## Protein content of untreated human NCM460 colonic epithelial cells (rows 1–269 of 1347)

NCM460 is a human cell line derived from normal colonic mucosa and is used as an in vitro model of intestinal epithelium. These untreated cells served as the baseline in a study where the monolayers were inflamed with a TNF-α, IL-1β and IFN-γ cocktail, with or without prior exposure to the olive-derived lactic acid bacterium Lactiplantibacillus plantarum C9O4. Whole-cell lysates were digested and analysed by label-free LC-MS/MS.

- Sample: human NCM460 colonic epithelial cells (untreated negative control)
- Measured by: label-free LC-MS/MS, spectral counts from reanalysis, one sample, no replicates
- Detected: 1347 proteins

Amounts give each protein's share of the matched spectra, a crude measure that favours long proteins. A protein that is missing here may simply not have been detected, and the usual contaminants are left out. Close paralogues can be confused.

symbol,name,abundance (ppm)
PLEC,Plectin,10000
KRT8,"Keratin, type II cytoskeletal 8",9500
ACTB,"Actin, cytoplasmic 1",7600
SPTAN1,"Spectrin alpha chain, non-erythrocytic 1",6600
FLNA,Filamin-A,6600
MYH9,Myosin-9,5900
SPTBN1,"Spectrin beta chain, non-erythrocytic 1",5700
KRT18,"Keratin, type I cytoskeletal 18",5600
ACTN4,Alpha-actinin-4,5400
TUBB4B,Tubulin beta-4B chain,4900
HSP90AA1,Heat shock protein HSP 90-alpha,4900
HSPD1,"60 kDa heat shock protein, mitochondrial",4900
FLNB,Filamin-B,4800
NUMA1,Nuclear mitotic apparatus protein 1,4500
MYH14,Myosin-14,4100
DYNC1H1,Cytoplasmic dynein 1 heavy chain 1,3900
FKBP4,Peptidyl-prolyl cis-trans isomerase FKBP4,3800
LMNA,Prelamin-A/C,3600
GAPDH,Glyceraldehyde-3-phosphate dehydrogenase,3400
PKM,Pyruvate kinase PKM,3300
HSPA8,Heat shock cognate 71 kDa protein,3300
TLN1,Talin-1,3300
DSP,Desmoplakin,3300
TUBA1B,Tubulin alpha-1B chain,3200
TPR,Nucleoprotein TPR,3100
HSPA5,Endoplasmic reticulum chaperone BiP,3100
FASN,Fatty acid synthase,2900
CLTC,Clathrin heavy chain 1,2800
HSPA9,"Stress-70 protein, mitochondrial",2800
LMO7,LIM domain only protein 7,2700
PGK1,Phosphoglycerate kinase 1,2500
LRPPRC,"Leucine-rich PPR motif-containing protein, mitochondrial",2500
YWHAZ,14-3-3 protein zeta/delta,2500
MDH2,"Malate dehydrogenase, mitochondrial",2400
ATP1A1,Sodium/potassium-transporting ATPase subunit alpha-1,2300
EEF1A1,Elongation factor 1-alpha 1,2300
ALDOA,Fructose-bisphosphate aldolase A,2300
EEF2,Elongation factor 2,2300
KRT20,"Keratin, type I cytoskeletal 20",2300
HNRNPM,Heterogeneous nuclear ribonucleoprotein M,2300
ENO1,Alpha-enolase,2300
TPI1,Triosephosphate isomerase,2300
ANXA2,Annexin A2,2300
TRIM28,Transcription intermediary factor 1-beta,2300
CAND1,Cullin-associated NEDD8-dissociated protein 1,2300
LMNB1,Lamin-B1,2300
SND1,Staphylococcal nuclease domain-containing protein 1,2200
GCN1,Stalled ribosome sensor GCN1,2200
NCL,Nucleolin,2200
HSP90B1,Endoplasmin,2200
HNRNPK,Heterogeneous nuclear ribonucleoprotein K,2200
HSP90AB1,Heat shock protein HSP 90-beta,2200
ATP5F1B,"ATP synthase F(1) complex subunit beta, mitochondrial",2100
VCP,Transitional endoplasmic reticulum ATPase,2100
TJP2,Tight junction protein 2,2100
TAGLN2,Transgelin-2,2000
PDIA4,Protein disulfide-isomerase A4,2000
KHSRP,Far upstream element-binding protein 2,2000
MTHFD1,"C-1-tetrahydrofolate synthase, cytoplasmic",1900
HSPH1,Heat shock protein 105 kDa,1900
TPM4,Tropomyosin alpha-4 chain,1900
RRBP1,Ribosome-binding protein 1,1900
HMGB1,High mobility group protein B1,1800
MYOF,Myoferlin,1800
VCL,Vinculin,1800
LMNB2,Lamin-B2,1800
YWHAE,14-3-3 protein epsilon,1800
KRT19,"Keratin, type I cytoskeletal 19",1800
HNRNPA1,Heterogeneous nuclear ribonucleoprotein A1,1800
HYOU1,Hypoxia up-regulated protein 1,1800
TCP1,T-complex protein 1 subunit alpha,1800
HSPA4,Heat shock 70 kDa protein 4,1800
HNRNPA2B1,Heterogeneous nuclear ribonucleoproteins A2/B1,1800
PPIA,Peptidyl-prolyl cis-trans isomerase A,1800
PABPC1,Polyadenylate-binding protein 1,1800
VIL1,Villin-1,1800
ITGB4,Integrin beta-4,1700
PRDX1,Peroxiredoxin-1,1700
TMPO,"Lamina-associated polypeptide 2, isoform alpha",1700
UBA1,Ubiquitin-like modifier-activating enzyme 1,1700
HNRNPU,Heterogeneous nuclear ribonucleoprotein U,1600
STIP1,Stress-induced-phosphoprotein 1,1600
PFN1,Profilin-1,1600
EPRS1,Bifunctional glutamate/proline--tRNA ligase,1600
KIF5B,Kinesin-1 heavy chain,1600
SF3B2,Splicing factor 3B subunit 2,1600
CCT8,T-complex protein 1 subunit theta,1600
GANAB,Neutral alpha-glucosidase AB,1600
PDCD6IP,Programmed cell death 6-interacting protein,1600
TUFM,"Elongation factor Tu, mitochondrial",1600
RUVBL2,RuvB-like 2,1600
CTTN,Src substrate cortactin,1600
SLC12A2,Solute carrier family 12 member 2,1600
P4HB,Protein disulfide-isomerase,1500
EPPK1,Epiplakin,1500
IMMT,MICOS complex subunit MIC60,1500
MCM7,DNA replication licensing factor MCM7,1400
ACLY,ATP-citrate synthase,1400
VDAC1,Non-selective voltage-gated ion channel VDAC1,1400
CCT7,T-complex protein 1 subunit eta,1400
ATP5F1A,"ATP synthase F(1) complex subunit alpha, mitochondrial",1400
SF3B1,Splicing factor 3B subunit 1,1400
LDHA,L-lactate dehydrogenase A chain,1400
IMPDH2,Inosine-5'-monophosphate dehydrogenase 2,1400
ACADVL,"Very long-chain specific acyl-CoA dehydrogenase, mitochondrial",1400
DHX9,ATP-dependent RNA helicase A,1400
EIF3A,Eukaryotic translation initiation factor 3 subunit A,1400
DDX17,Probable ATP-dependent RNA helicase DDX17,1400
EIF4G1,Eukaryotic translation initiation factor 4 gamma 1,1400
ACAA2,"3-ketoacyl-CoA thiolase, mitochondrial",1300
HNRNPH1,Heterogeneous nuclear ribonucleoprotein H,1300
PDIA3,Protein disulfide-isomerase A3,1300
YWHAQ,14-3-3 protein theta,1300
CAD,Multifunctional protein CAD,1300
GFPT1,Glutamine--fructose-6-phosphate aminotransferase [isomerizing] 1,1300
CTNND1,Catenin delta-1,1300
RANBP2,E3 SUMO-protein ligase RanBP2,1300
ATIC,Bifunctional purine biosynthesis protein ATIC,1300
CCT2,T-complex protein 1 subunit beta,1300
ACAT1,"Acetyl-CoA acetyltransferase, mitochondrial",1300
JUP,Junction plakoglobin,1300
ILF3,Interleukin enhancer-binding factor 3,1300
ALDH1A1,Aldehyde dehydrogenase 1A1,1300
TRAP1,"Heat shock protein 75 kDa, mitochondrial",1300
EIF4A1,Eukaryotic initiation factor 4A-I,1300
PSMC3,26S proteasome regulatory subunit 6A,1300
CALR,Calreticulin,1300
ATP2A2,Sarcoplasmic/endoplasmic reticulum calcium ATPase 2,1300
HNRNPUL1,Heterogeneous nuclear ribonucleoprotein U-like protein 1,1300
RPN1,Dolichyl-diphosphooligosaccharide--protein glycosyltransferase subunit 1,1300
SNRNP200,U5 small nuclear ribonucleoprotein 200 kDa helicase,1300
GLUD1,"Glutamate dehydrogenase 1, mitochondrial",1300
SRRM2,Serine/arginine repetitive matrix protein 2,1300
CCT3,T-complex protein 1 subunit gamma,1300
MCM3,DNA replication licensing factor MCM3,1300
AHCY,Adenosylhomocysteinase,1300
RUVBL1,RuvB-like 1,1200
YWHAB,14-3-3 protein beta/alpha,1200
HNRNPC,Heterogeneous nuclear ribonucleoproteins C1/C2,1200
GSTP1,Glutathione S-transferase P,1200
YBX1,Y-box-binding protein 1,1200
NPM1,Nucleophosmin,1200
EIF5A,Eukaryotic translation initiation factor 5A-1,1200
ALDH2,"Aldehyde dehydrogenase, mitochondrial",1200
PSMC2,26S proteasome regulatory subunit 7,1200
TKT,Transketolase,1200
UPF1,Regulator of nonsense transcripts 1,1200
LDHB,L-lactate dehydrogenase B chain,1200
CTSD,Cathepsin D,1200
ERC1,ELKS/Rab6-interacting/CAST family member 1,1200
SAFB2,Scaffold attachment factor B2,1200
HSD17B4,Peroxisomal multifunctional enzyme type 2,1200
XRCC6,X-ray repair cross-complementing protein 6,1200
SERPINB1,Leukocyte elastase inhibitor,1200
MAP4,Microtubule-associated protein 4,1200
VARS1,Valine--tRNA ligase,1200
IPO5,Importin-5,1200
OPA1,"Dynamin-like GTPase OPA1, mitochondrial",1200
PRKCSH,Glucosidase 2 subunit beta,1100
NME1,Nucleoside diphosphate kinase A,1100
SHTN1,Shootin-1,1100
PCBP1,Poly(rC)-binding protein 1,1100
SRSF1,Serine/arginine-rich splicing factor 1,1100
G3BP1,Ras GTPase-activating protein-binding protein 1,1100
CFL1,Cofilin-1,1100
CDC37,Hsp90 co-chaperone Cdc37,1100
HSPE1,"10 kDa heat shock protein, mitochondrial",1100
CAPZB,F-actin-capping protein subunit beta,1100
LIMA1,LIM domain and actin-binding protein 1,1100
TMSB4X,Thymosin beta-4,1100
HDGF,Hepatoma-derived growth factor,1100
CANX,Calnexin,1100
DIAPH1,Protein diaphanous homolog 1,1100
ITGB1,Integrin beta-1,1100
TARS1,"Threonine--tRNA ligase 1, cytoplasmic",1100
IQGAP1,Ras GTPase-activating-like protein IQGAP1,1100
COPA,Coatomer subunit alpha,1100
PRKDC,DNA-dependent protein kinase catalytic subunit,1100
HDLBP,Vigilin,1100
AHNAK,Neuroblast differentiation-associated protein AHNAK,1100
PSMD2,26S proteasome non-ATPase regulatory subunit 2,1100
TCOF1,Treacle protein,1100
DDB1,DNA damage-binding protein 1,1100
EIF3C,Eukaryotic translation initiation factor 3 subunit C,1100
KPNB1,Importin subunit beta-1,1100
ANXA4,Annexin A4,1100
DPYSL2,Dihydropyrimidinase-related protein 2,1100
DDX1,ATP-dependent RNA helicase DDX1,1100
PA2G4,Proliferation-associated protein 2G4,1100
SLC25A5,ADP/ATP translocase 2,1100
SET,Protein SET,1000
SMC3,Structural maintenance of chromosomes protein 3,1000
HNRNPD,Heterogeneous nuclear ribonucleoprotein D0,1000
ECH1,"Delta(3,5)-Delta(2,4)-dienoyl-CoA isomerase, mitochondrial",1000
RTCB,RNA-splicing ligase RtcB homolog,1000
SDHA,"Succinate dehydrogenase [ubiquinone] flavoprotein subunit, mitochondrial",1000
CCT5,T-complex protein 1 subunit epsilon,1000
WDR1,WD repeat-containing protein 1,1000
PEPD,Xaa-Pro dipeptidase,1000
EZR,Ezrin,1000
RAD50,DNA repair protein RAD50,1000
WNK1,Serine/threonine-protein kinase WNK1,1000
GSN,Gelsolin,1000
EPB41L2,Band 4.1-like protein 2,1000
LIG1,DNA ligase 1,1000
GART,Trifunctional purine biosynthetic protein adenosine-3,1000
SFPQ,"Splicing factor, proline- and glutamine-rich",1000
NDUFS1,"NADH-ubiquinone oxidoreductase 75 kDa subunit, mitochondrial",1000
LAP3,Cytosol aminopeptidase,1000
ACTN1,Alpha-actinin-1,1000
HSPA1A,Heat shock 70 kDa protein 1A,1000
HNRNPA3,Heterogeneous nuclear ribonucleoprotein A3,1000
ACO2,"Aconitate hydratase, mitochondrial",1000
PPP2R1A,Serine/threonine-protein phosphatase 2A 65 kDa regulatory subunit A alpha isoform,1000
SHMT2,"Serine hydroxymethyltransferase, mitochondrial",1000
MATR3,Matrin-3,1000
MCM2,DNA replication licensing factor MCM2,1000
NAPA,Alpha-soluble NSF attachment protein,1000
CSE1L,Exportin-2,1000
PFKP,"ATP-dependent 6-phosphofructokinase, platelet type",1000
SSRP1,FACT complex subunit SSRP1,1000
MCM6,DNA replication licensing factor MCM6,1000
EFTUD2,116 kDa U5 small nuclear ribonucleoprotein component,1000
PPA1,Inorganic pyrophosphatase,1000
FAM83H,Protein FAM83H,1000
DDX46,Probable ATP-dependent RNA helicase DDX46,1000
CCAR2,Cell cycle and apoptosis regulator protein 2,1000
POF1B,Protein POF1B,1000
CCT4,T-complex protein 1 subunit delta,1000
SYNCRIP,Heterogeneous nuclear ribonucleoprotein Q,1000
ACIN1,Apoptotic chromatin condensation inducer in the nucleus,920
STRAP,Serine-threonine kinase receptor-associated protein,920
CALM1,Calmodulin-1,920
DDX5,Probable ATP-dependent RNA helicase DDX5,920
ETFA,"Electron transfer flavoprotein subunit alpha, mitochondrial",920
ACTR3,Actin-related protein 3,920
FABP5,Fatty acid-binding protein 5,920
SF3A1,Splicing factor 3A subunit 1,920
EIF3B,Eukaryotic translation initiation factor 3 subunit B,920
H2BC5,Histone H2B type 1-D,920
RACK1,Small ribosomal subunit protein RACK1,920
NUCB1,Nucleobindin-1,920
RARS1,"Arginine--tRNA ligase, cytoplasmic",920
DARS1,"Aspartate--tRNA ligase, cytoplasmic",920
FUBP1,Far upstream element-binding protein 1,920
CLIC1,Chloride intracellular channel protein 1,920
UGDH,UDP-glucose 6-dehydrogenase,920
IDH1,Isocitrate dehydrogenase [NADP] cytoplasmic,920
LETM1,Mitochondrial proton/calcium exchanger protein,920
SMC2,Structural maintenance of chromosomes protein 2,920
DDX39A,ATP-dependent RNA helicase DDX39A,920
XRCC5,X-ray repair cross-complementing protein 5,920
RNH1,Ribonuclease inhibitor,920
TFRC,Transferrin receptor protein 1,920
PGAM1,Phosphoglycerate mutase 1,920
ITGA6,Integrin alpha-6,920
TPP2,Tripeptidyl-peptidase 2,920
ALDH1B1,"Aldehyde dehydrogenase X, mitochondrial",920
PHB1,Prohibitin 1,920
COPB2,Coatomer subunit beta',920
DNM2,Dynamin-2,920
LONP1,"Lon protease homolog, mitochondrial",920
TCEA1,Transcription elongation factor A protein 1,920
GARS1,Glycine--tRNA ligase,920
CRYBG1,Beta/gamma crystallin domain-containing protein 1,840
MYL6,Myosin light polypeptide 6,840
SUPT16H,FACT complex subunit SPT16,840
BCLAF1,Bcl-2-associated transcription factor 1,840
TPX2,Targeting protein for Xklp2,840

Keratins 8, 18 and 20 rank near the top, the simple-epithelial keratin pattern expected of colonic epithelium, alongside desmoplakin and abundant cytoskeletal, chaperone and glycolytic proteins. Because the ranking is based on spectral counts, very large proteins such as plectin, spectrins, filamins and dynein heavy chain are placed higher than their molar abundance alone would suggest.